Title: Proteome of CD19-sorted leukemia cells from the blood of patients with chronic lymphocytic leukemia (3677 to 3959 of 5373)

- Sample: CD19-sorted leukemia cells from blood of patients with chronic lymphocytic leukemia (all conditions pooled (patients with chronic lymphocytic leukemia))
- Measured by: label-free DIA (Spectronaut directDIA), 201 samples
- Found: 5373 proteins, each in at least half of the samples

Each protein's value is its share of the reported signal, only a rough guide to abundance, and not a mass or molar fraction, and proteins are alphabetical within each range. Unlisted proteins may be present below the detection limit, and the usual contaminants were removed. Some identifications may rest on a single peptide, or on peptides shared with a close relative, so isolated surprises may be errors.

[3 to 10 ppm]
- ABCD3, ATP-binding cassette sub-family D member 3 [P28288]
- ABCF3, ATP-binding cassette sub-family F member 3 [Q9NUQ8]
- ABI3, ABI gene family member 3 [Q9P2A4]
- ACOT7, Cytosolic acyl coenzyme A thioester hydrolase [O00154]
- ACY1, Aminoacylase-1 [Q03154]
- ADGRE5, Adhesion G protein-coupled receptor E5 [P48960]
- AFTPH, Aftiphilin [Q6ULP2]
- AGMAT, Guanidino acid hydrolase, mitochondrial [Q9BSE5]
- AGPAT1, 1-acyl-sn-glycerol-3-phosphate acyltransferase alpha [Q99943]
- AHCYL1, S-adenosylhomocysteine hydrolase-like protein 1 [O43865]
- ALKBH5, RNA demethylase ALKBH5 [Q6P6C2]
- APAF1, Apoptotic protease-activating factor 1 [O14727]
- ASCC3, Activating signal cointegrator 1 complex subunit 3 [Q8N3C0]
- ATG5, Autophagy protein 5 [Q9H1Y0]
- ATG7, Ubiquitin-like modifier-activating enzyme ATG7 [O95352]
- ATP6AP1, V-type proton ATPase subunit S1 [Q15904]
- ATP8A1, Phospholipid-transporting ATPase IA [Q9Y2Q0]
- BAZ2A, Bromodomain adjacent to zinc finger domain protein 2A [Q9UIF9]
- BLOC1S4, Biogenesis of lysosome-related organelles complex 1 subunit 4 [Q9NUP1]
- BST2, Bone marrow stromal antigen 2 [Q10589]
- BZW2, eIF5-mimic protein 1 [Q9Y6E2]
- C16orf54, Transmembrane protein C16orf54 [Q6UWD8]
- C19orf25, UPF0449 protein C19orf25 [Q9UFG5]
- C1orf35, chromosome 1 open reading frame 35
- C2CD5, C2 domain-containing protein 5 [Q86YS7]
- C2orf49, Ashwin [Q9BVC5]
- C5orf51, chromosome 5 open reading frame 51
- CABIN1, Calcineurin-binding protein cabin-1 [Q9Y6J0]
- CARHSP1, Calcium-regulated heat-stable protein 1 [Q9Y2V2]
- CC2D1B, Coiled-coil and C2 domain-containing protein 1B [Q5T0F9]
- CCDC127, Coiled-coil domain-containing protein 127 [Q96BQ5]
- CCDC97, Coiled-coil domain-containing protein 97 [Q96F63]
- CCM2, Cerebral cavernous malformations 2 protein [Q9BSQ5]
- CCNY, Cyclin-Y [Q8ND76]
- CD180, CD180 antigen [Q99467]
- CD22, B-cell receptor CD22 [P20273]
- CD3EAP, CD3e molecule associated protein
- CDC16, Cell division cycle protein 16 homolog [Q13042]
- CDK11A, Cyclin-dependent kinase 11A [Q9UQ88]
- CERT1, Ceramide transfer protein [Q9Y5P4]
- CHCHD1, Small ribosomal subunit protein mS37 [Q96BP2]
- CHD1L, Chromodomain-helicase-DNA-binding protein 1-like [Q86WJ1]
- CHD3, Chromodomain-helicase-DNA-binding protein 3 [Q12873]
- CHEK2, Serine/threonine-protein kinase Chk2 [O96017]
- CLIP1, CAP-Gly domain-containing linker protein 1 [P30622]
- CLPX, ATP-dependent clpX-like chaperone, mitochondrial [O76031]
- CMSS1, Protein CMSS1 [Q9BQ75]
- CNOT11, CCR4-NOT transcription complex subunit 11 [Q9UKZ1]
- CNOT9, CCR4-NOT transcription complex subunit 9 [Q92600]
- COG4, Conserved oligomeric Golgi complex subunit 4 [Q9H9E3]
- COMMD2, COMM domain-containing protein 2 [Q86X83]
- COMMD9, COMM domain-containing protein 9 [Q9P000]
- CTBS, Di-N-acetylchitobiase [Q01459]
- CTPS1, CTP synthase 1 [P17812]
- CUL1, Cullin-1 [Q13616]
- CXXC1, CXXC-type zinc finger protein 1 [Q9P0U4]
- DCLK2, Serine/threonine-protein kinase DCLK2 [Q8N568]
- DCTD, Deoxycytidylate deaminase [P32321]
- DDX31, ATP-dependent DNA helicase DDX31 [Q9H8H2]
- DDX49, Probable ATP-dependent RNA helicase DDX49 [Q9Y6V7]
- DDX51, ATP-dependent RNA helicase DDX51 [Q8N8A6]
- DDX56, Probable ATP-dependent RNA helicase DDX56 [Q9NY93]
- DFFB, DNA fragmentation factor subunit beta [O76075]
- DMXL1, DmX-like protein 1 [Q9Y485]
- DNMT1, DNA (cytosine-5)-methyltransferase 1 [P26358]
- ECSIT, Evolutionarily conserved signaling intermediate in Toll pathway, mitochondrial [Q9BQ95]
- EDC3, Enhancer of mRNA-decapping protein 3 [Q96F86]
- EEF1AKNMT, eEF1A lysine and N-terminal methyltransferase
- EEF1E1, Eukaryotic translation elongation factor 1 epsilon-1 [O43324]
- EFR3A, Protein EFR3 homolog A [Q14156]
- EHBP1L1, EH domain-binding protein 1-like protein 1 [Q8N3D4]
- ELP1, Elongator complex protein 1 [O95163]
- ELP3, Elongator complex protein 3 [Q9H9T3]
- EMC10, ER membrane protein complex subunit 10 [Q5UCC4]
- EMC7, Endoplasmic reticulum membrane protein complex subunit 7 [Q9NPA0]
- EMC8, ER membrane protein complex subunit 8 [O43402]
- EPHX1, Epoxide hydrolase 1 [P07099]
- EPS8L2, Epidermal growth factor receptor kinase substrate 8-like protein 2 [Q9H6S3]
- ERCC3, General transcription and DNA repair factor IIH helicase/translocase subunit XPB [P19447]
- ERMP1, Endoplasmic reticulum metallopeptidase 1 [Q7Z2K6]
- ESS2, Splicing factor ESS-2 homolog [Q96DF8]
- ETFRF1, Electron transfer flavoprotein regulatory factor 1 [Q6IPR1]
- FAIM, Fas apoptotic inhibitory molecule 1 [Q9NVQ4]
- FAM49A, family with sequence similarity 49 member A
- FARS2, Phenylalanine--tRNA ligase, mitochondrial [O95363]
- FASN, Fatty acid synthase [P49327]
- FCHO1, F-BAR domain only protein 1 [O14526]
- FCRL1, Fc receptor-like protein 1 [Q96LA6]
- FCSK, L-fucose kinase [Q8N0W3]
- FOXRED1, FAD-dependent oxidoreductase domain-containing protein 1 [Q96CU9]
- GALK2, N-acetylgalactosamine kinase [Q01415]
- GALNS, N-acetylgalactosamine-6-sulfatase [P34059]
- GALNT2, Polypeptide N-acetylgalactosaminyltransferase 2 [Q10471]
- GAPVD1, GTPase-activating protein and VPS9 domain-containing protein 1 [Q14C86]
- GCFC2, Intron Large complex component GCFC2 [P16383]
- GGH, Gamma-glutamyl hydrolase [Q92820]
- GID8, Glucose-induced degradation protein 8 homolog [Q9NWU2]
- GIMAP4, GTPase IMAP family member 4 [Q9NUV9]
- GOLT1B, Vesicle transport protein GOT1B [Q9Y3E0]
- GPR89A/GPR89B, Golgi pH regulator A [B7ZAQ6]
- GPX7, Glutathione peroxidase 7 [Q96SL4]
- GTF3C1, General transcription factor 3C polypeptide 1 [Q12789]
- GTPBP3, 5-taurinomethyluridine-[tRNA] synthase subunit GTPB3, mitochondrial [Q969Y2]
- HCCS, Holocytochrome c-type synthase [P53701]
- HDAC7, Histone deacetylase 7 [Q8WUI4]
- HEBP1, Heme-binding protein 1 [Q9NRV9]
- HGH1, Protein HGH1 homolog [Q9BTY7]
- HIF1AN, Hypoxia-inducible factor 1-alpha inhibitor [Q9NWT6]
- HMG20A, High mobility group protein 20A [Q9NP66]
- HPS6, BLOC-2 complex member HPS6 [Q86YV9]
- HTATIP2, Protein HTATIP2 [Q9BUP3]
- IFIT5, Interferon-induced protein with tetratricopeptide repeats 5 [Q13325]
- ING3, Inhibitor of growth protein 3 [Q9NXR8]
- INO80E, INO80 complex subunit E [Q8NBZ0]
- INPP1, Inositol polyphosphate 1-phosphatase [P49441]
- INTS14, Integrator complex subunit 14 [Q96SY0]
- INTS5, Integrator complex subunit 5 [Q6P9B9]
- INTS6, Integrator complex subunit 6 [Q9UL03]
- IPO4, Importin-4 [Q8TEX9]
- IRAK4, Interleukin-1 receptor-associated kinase 4 [Q9NWZ3]
- IRF3, Interferon regulatory factor 3 [Q14653]
- IRF5, Interferon regulatory factor 5 [Q13568]
- ITGAX, Integrin alpha-X [P20702]
- KAT6B, Histone acetyltransferase KAT6B [Q8WYB5]
- KAT8, Histone acetyltransferase KAT8 [Q9H7Z6]
- KIAA0040, Uncharacterized protein KIAA0040 [Q15053]
- KLHL36, Kelch-like protein 36 [Q8N4N3]
- LCMT1, Leucine carboxyl methyltransferase 1 [Q9UIC8]
- LENG1, Leukocyte receptor cluster member 1 [Q96BZ8]
- LIN9, Protein lin-9 homolog [Q5TKA1]
- LMAN2L, VIP36-like protein [Q9H0V9]
- LMO7, LIM domain only protein 7 [Q8WWI1]
- LSR, Lipolysis-stimulated lipoprotein receptor [Q86X29]
- MAP3K7, Mitogen-activated protein kinase kinase kinase 7 [O43318]
- MAU2, MAU2 chromatid cohesion factor homolog [Q9Y6X3]
- MCRS1, Microspherule protein 1 [Q96EZ8]
- MCUR1, Mitochondrial calcium uniporter regulator 1 [Q96AQ8]
- MED1, Mediator of RNA polymerase II transcription subunit 1 [Q15648]
- MED19, Mediator of RNA polymerase II transcription subunit 19 [A0JLT2]
- MED24, Mediator of RNA polymerase II transcription subunit 24 [O75448]
- MED25, Mediator of RNA polymerase II transcription subunit 25 [Q71SY5]
- MED27, Mediator of RNA polymerase II transcription subunit 27 [Q6P2C8]
- MED8, Mediator of RNA polymerase II transcription subunit 8 [Q96G25]
- MFN1, Mitofusin-1 [Q8IWA4]
- MGAT2, Alpha-1,6-mannosyl-glycoprotein 2-beta-N-acetylglucosaminyltransferase [Q10469]
- MGME1, Mitochondrial genome maintenance exonuclease 1 [Q9BQP7]
- MICALL1, MICAL-like protein 1 [Q8N3F8]
- MICU1, Calcium uptake protein 1, mitochondrial [Q9BPX6]
- MICU2, Calcium uptake protein 2, mitochondrial [Q8IYU8]
- MLH1, DNA mismatch repair protein Mlh1 [P40692]
- MPST, 3-mercaptopyruvate sulfurtransferase [P25325]
- MRM1, rRNA methyltransferase 1, mitochondrial [Q6IN84]
- MRPL27, Large ribosomal subunit protein bL27m [Q9P0M9]
- MRPL28, Large ribosomal subunit protein bL28m [Q13084]
- MRPS21, Small ribosomal subunit protein bS21m [P82921]
- MTHFS, 5-formyltetrahydrofolate cyclo-ligase [P49914]
- MVK, Mevalonate kinase [Q03426]
- MYO5A, Unconventional myosin-Va [Q9Y4I1]
- NADK, NAD kinase [O95544]
- NCOA3, Nuclear receptor coactivator 3 [Q9Y6Q9]
- NDUFA3, NADH dehydrogenase [ubiquinone] 1 alpha subcomplex subunit 3 [O95167]
- NDUFAF7, Protein arginine methyltransferase NDUFAF7, mitochondrial [Q7L592]
- NEDD1, Protein NEDD1 [Q8NHV4]
- NEFM, Neurofilament medium polypeptide [P07197]
- NFIC, Nuclear factor 1 C-type [P08651]
- NFKBIE, NF-kappa-B inhibitor epsilon [O00221]
- NFRKB, Nuclear factor related to kappa-B-binding protein [Q6P4R8]
- NPC1, NPC intracellular cholesterol transporter 1 [O15118]
- NPEPL1, Probable aminopeptidase NPEPL1 [Q8NDH3]
- NPM3, Nucleoplasmin-3 [O75607]
- NR2C2AP, Nuclear receptor 2C2-associated protein [Q86WQ0]
- NSUN4, 5-cytosine rRNA methyltransferase NSUN4 [Q96CB9]
- NUDT16, U8 snoRNA-decapping enzyme [Q96DE0]
- OS9, Protein OS-9 [Q13438]
- OSBPL5, Oxysterol-binding protein-related protein 5 [Q9H0X9]
- PAAF1, Proteasomal ATPase-associated factor 1 [Q9BRP4]
- PANK4, 4'-phosphopantetheine phosphatase [Q9NVE7]
- PARP10, Protein mono-ADP-ribosyltransferase PARP10 [Q53GL7]
- PARP14, Protein mono-ADP-ribosyltransferase PARP14 [Q460N5]
- PATL1, Protein PAT1 homolog 1 [Q86TB9]
- PBX2, Pre-B-cell leukemia transcription factor 2 [P40425]
- PBXIP1, Pre-B-cell leukemia transcription factor-interacting protein 1 [Q96AQ6]
- PCM1, Pericentriolar material 1 protein [Q15154]
- PDCL3, Phosducin-like protein 3 [Q9H2J4]
- PDE6A, Rod cGMP-specific 3',5'-cyclic phosphodiesterase subunit alpha [P16499]
- PEX3, Peroxisomal biogenesis factor 3 [P56589]
- PFKFB2, 6-phosphofructo-2-kinase/fructose-2,6-bisphosphatase 2 [O60825]
- PHF8, Histone lysine demethylase PHF8 [Q9UPP1]
- PHKA2, Phosphorylase b kinase regulatory subunit alpha, liver isoform [P46019]
- PI4KA, Phosphatidylinositol 4-kinase alpha [P42356]
- PIP4K2C, Phosphatidylinositol 5-phosphate 4-kinase type-2 gamma [Q8TBX8]
- POLR1A, DNA-directed RNA polymerase I subunit RPA1 [O95602]
- POLR1D, RNA polymerase I and III subunit D
- POM121, Nuclear envelope pore membrane protein POM 121 [Q96HA1]
- POU2F1, POU domain, class 2, transcription factor 1 [P14859]
- PPIL2, RING-type E3 ubiquitin-protein ligase PPIL2 [Q13356]
- PPIP5K2, Inositol hexakisphosphate and diphosphoinositol-pentakisphosphate kinase 2 [O43314]
- PPP1R12C, Protein phosphatase 1 regulatory subunit 12C [Q9BZL4]
- PPP2R5C, Serine/threonine-protein phosphatase 2A 56 kDa regulatory subunit gamma isoform [Q13362]
- PPP6R2, Serine/threonine-protein phosphatase 6 regulatory subunit 2 [O75170]
- PRDM10, PR domain zinc finger protein 10 [Q9NQV6]
- PRKRIP1, PRKR-interacting protein 1 [Q9H875]
- PTPRA, Receptor-type tyrosine-protein phosphatase alpha [P18433]
- PTRH2, Peptidyl-tRNA hydrolase 2, mitochondrial [Q9Y3E5]
- RAPGEF1, Rap guanine nucleotide exchange factor 1 [Q13905]
- RBM27, RNA-binding protein 27 [Q9P2N5]
- RBM28, RNA-binding protein 28 [Q9NW13]
- RBMX2, RNA-binding motif protein, X-linked 2 [Q9Y388]
- RCOR1, REST corepressor 1 [Q9UKL0]
- RINT1, RAD50-interacting protein 1 [Q6NUQ1]
- RIPK1, Receptor-interacting serine/threonine-protein kinase 1 [Q13546]
- RMND1, Required for meiotic nuclear division protein 1 homolog [Q9NWS8]
- RMND5A, E3 ubiquitin-protein transferase RMND5A [Q9H871]
- RPS4Y1, Small ribosomal subunit protein eS4, Y isoform 1 [P22090]
- RPS6KA5, Ribosomal protein S6 kinase alpha-5 [O75582]
- SARM1, NAD(+) hydrolase SARM1 [Q6SZW1]
- SBF1, Myotubularin-related protein 5 [O95248]
- SCAMP1, Secretory carrier-associated membrane protein 1 [O15126]
- SCIN, Scinderin [Q9Y6U3]
- SERPINF1, Pigment epithelium-derived factor [P36955]
- SETDB1, Histone-lysine N-methyltransferase SETDB1 [Q15047]
- SHC1, SHC-transforming protein 1 [P29353]
- SLC25A40, Mitochondrial glutathione transporter SLC25A40 [Q8TBP6]
- SLC30A6, Zinc transporter 6 [Q6NXT4]
- SLU7, Pre-mRNA-splicing factor SLU7 [O95391]
- SMAD4, Mothers against decapentaplegic homolog 4 [Q13485]
- SMG1, Serine/threonine-protein kinase SMG1 [Q96Q15]
- SMG9, Nonsense-mediated mRNA decay factor SMG9 [Q9H0W8]
- SNX20, Sorting nexin-20 [Q7Z614]
- SP140L, Nuclear body protein SP140-like protein [Q9H930]
- SP4, Transcription factor Sp4 [Q02446]
- SPOUT1, 28S rRNA (uridine-N(3))-methyltransferase [Q5T280]
- SPTBN2, Spectrin beta chain, non-erythrocytic 2 [O15020]
- SPTLC2, Serine palmitoyltransferase 2 [O15270]
- STAMBPL1, AMSH-like protease [Q96FJ0]
- STARD7, StAR-related lipid transfer protein 7, mitochondrial [Q9NQZ5]
- TACC3, Transforming acidic coiled-coil-containing protein 3 [Q9Y6A5]
- TAF2, Transcription initiation factor TFIID subunit 2 [Q6P1X5]
- TAF3, Transcription initiation factor TFIID subunit 3 [Q5VWG9]
- TAF4, Transcription initiation factor TFIID subunit 4 [O00268]
- TAPT1, Transmembrane anterior posterior transformation protein 1 homolog [Q6NXT6]
- TBPL1, TATA box-binding protein-like 1 [P62380]
- TCF3, Transcription factor E2-alpha [P15923]
- TFEB, Transcription factor EB [P19484]
- TGFBRAP1, Transforming growth factor-beta receptor-associated protein 1 [Q8WUH2]
- THEM6, Protein THEM6 [Q8WUY1]
- TIMM29, Mitochondrial import inner membrane translocase subunit Tim29 [Q9BSF4]
- TIMMDC1, Complex I assembly factor TIMMDC1, mitochondrial [Q9NPL8]
- TLK1, Serine/threonine-protein kinase tousled-like 1 [Q9UKI8]
- TM7SF2, Delta(14)-sterol reductase TM7SF2 [O76062]
- TMED1, Transmembrane emp24 domain-containing protein 1 [Q13445]
- TMEM97, Sigma intracellular receptor 2 [Q5BJF2]
- TMX2, Thioredoxin-related transmembrane protein 2 [Q9Y320]
- TNIP1, TNFAIP3-interacting protein 1 [Q15025]
- TOMM40L, Mitochondrial import receptor subunit TOM40B [Q969M1]
- TOR1AIP2, torsin 1A interacting protein 2
- TP53I3, Quinone oxidoreductase PIG3 [Q53FA7]
- TRADD, Tumor necrosis factor receptor type 1-associated DEATH domain protein [Q15628]
- TRAPPC12, Trafficking protein particle complex subunit 12 [Q8WVT3]
- TRIM26, Tripartite motif-containing protein 26 [Q12899]
- TRIM38, E3 ubiquitin-protein ligase TRIM38 [O00635]
- TRPT1, tRNA 2'-phosphotransferase 1 [Q86TN4]
- UBQLN1, Ubiquilin-1 [Q9UMX0]
- UFSP2, Ufm1-specific protease 2 [Q9NUQ7]
- UTP6, U3 small nucleolar RNA-associated protein 6 homolog [Q9NYH9]
- VAMP4, Vesicle-associated membrane protein 4 [O75379]
- VCPIP1, Deubiquitinating protein VCPIP1 [Q96JH7]
- VKORC1L1, Vitamin K epoxide reductase complex subunit 1-like protein 1 [Q8N0U8]
- VPS18, Vacuolar protein sorting-associated protein 18 homolog [Q9P253]
- VPS26C, Vacuolar protein sorting-associated protein 26C [O14972]
- VPS41, Vacuolar protein sorting-associated protein 41 homolog [P49754]
- VPS51, Vacuolar protein sorting-associated protein 51 homolog [Q9UID3]
- VPS53, Vacuolar protein sorting-associated protein 53 homolog [Q5VIR6]
- WASHC3, WASH complex subunit 3 [Q9Y3C0]
- WDR12, Ribosome biogenesis protein WDR12 [Q9GZL7]
- WDR43, WD repeat-containing protein 43 [Q15061]
- WDR75, WD repeat-containing protein 75 [Q8IWA0]
- YIF1A, Protein YIF1A [O95070]
- ZFX/ZFY, Zinc finger X-chromosomal protein [P17010]
- ZNF24, Zinc finger protein 24 [P17028]
- ZNF397, Zinc finger protein 397 [Q8NF99]
- ZNF622, Cytoplasmic 60S subunit biogenesis factor ZNF622 [Q969S3]
- ZNF740, Zinc finger protein 740 [Q8NDX6]